Caenorhabditis elegans nmy-2 (Non-muscle MYosin)

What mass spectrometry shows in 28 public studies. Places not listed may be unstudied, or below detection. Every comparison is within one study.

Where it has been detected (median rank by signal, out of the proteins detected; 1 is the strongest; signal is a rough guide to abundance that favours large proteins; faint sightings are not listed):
- gonad — #130 of 2500 (1 study)
- whole animal — #450 of 4700 (4 studies, 190 to 620)
- embryo — #300 of 1900 (1 study)
- germline — #200 of 720 (1 study)
- whole organism — #470 of 3800 (7 studies, 200 to 1100)
- young adult — #590 of 4900 (3 studies, 71 to 640)
- whole body — #820 of 4900 (6 studies, 250 to 2000)
- larva — #980 of 3300 (1 study)
- whole worm — #880 of 1400 (1 study)
- adult worm — #1100 of 2100 (1 study)

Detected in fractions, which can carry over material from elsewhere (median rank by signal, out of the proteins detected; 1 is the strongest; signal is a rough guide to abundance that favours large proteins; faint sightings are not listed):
- whole animal, polysomes — #160 of 2900 (1 study)
- whole animal, insoluble fraction — #400 of 3900 (1 study)
- whole-animal lysate, insoluble fraction — #510 of 2700 (1 study)

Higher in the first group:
- single whole adult Caenorhabditis elegans worms; adult day 10 vs adult day 1: 2.1-fold (n=10)
- whole daf-2(e1370) mutant Caenorhabditis elegans larvae; L3 larvae (exiting dauer) vs dauer larvae: 12-fold (n=3)
- whole adult C. elegans worms; day 15 vs day 1 of adulthood, wild type: 1.7-fold (n=4)
- 1-day-old adult Caenorhabditis elegans wild-type worms; cisplatin (300 ug/ml, 6 h) vs untreated: 1.4-fold (n=4)

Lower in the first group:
- soluble fraction of lysate from non-synchronized hsp-17 deletion Caenorhabditis elegans heated at 37 °C; added Sip1 vs no added chaperone: 2.1-fold (n=4)
- insoluble fraction of lysate from non-synchronized hsp-17 deletion Caenorhabditis elegans heated at 37 °C; added Sip1 vs no added chaperone: 2.1-fold (n=4)
- whole adult C. elegans worms; daf-2(e1370) vs wild type, both at day 15 of adulthood: 1.8-fold (n=4)

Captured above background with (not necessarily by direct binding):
- immunoprecipitates from wild-type Caenorhabditis elegans at day 5 of adulthood; anti-Lys48-linked polyubiquitin IP vs anti-FLAG control IP: 9.1-fold (n=3)
- TurboID proximity-labelling pull-downs from adult Caenorhabditis elegans; TurboID::PRG-1 pull-down vs TurboID::PIE-1 3'UTR control: 5.1-fold (n=3)

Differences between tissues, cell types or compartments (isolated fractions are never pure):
- Caenorhabditis elegans; gonad vs intestine, single-worm tissue: 62-fold higher (n=6)
- Caenorhabditis elegans; gonad vs intestine, tissue pooled from five worms: 17-fold higher (n=4)